**Gallus gallus STAU1 (Uncharacterized protein)**

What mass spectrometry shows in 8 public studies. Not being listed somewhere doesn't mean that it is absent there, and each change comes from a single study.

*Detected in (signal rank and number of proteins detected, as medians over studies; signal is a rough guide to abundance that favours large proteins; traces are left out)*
brain [rank 580 of 6300 (1 study)]
bursa of Fabricius (Gallus gallus with Reticuloendotheliosis virus) [rank 570 of 5600 (1 study)]
DT40 cells [rank 730 of 5100 (2 studies, 610 to 860)]
chondrogenic micromass culture [rank 990 of 5900 (1 study)]
midbrain [rank 1300 of 5800 (1 study)]
liver [rank 1500 of 5300 (1 study)]
skeletal muscle [rank 720 of 1000 (1 study)]

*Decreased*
day 15 vs day 1 of chondrogenic culture, in chondrogenic micromass cultures from chicken embryonic limb bud chondroprogenitor cells: 2.1x (n=3)
day 6 vs day 1 of chondrogenic culture, in chondrogenic micromass cultures from chicken embryonic limb bud chondroprogenitor cells: 1.8x (n=3)